Felis catus F13A1 Coagulation factor XIII A chain

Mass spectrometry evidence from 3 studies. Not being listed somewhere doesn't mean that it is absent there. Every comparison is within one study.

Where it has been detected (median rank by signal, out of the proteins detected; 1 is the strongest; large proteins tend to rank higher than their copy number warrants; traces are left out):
connective tissue	#96 of 1800 (1 study)
blood serum	#140 of 1600 (1 study)
adipose tissue	#140 of 350 (1 study)
renal medulla	#780 of 2400 (1 study)
renal cortex	#900 of 2600 (1 study)
skeletal muscle	#1100 of 2100 (1 study)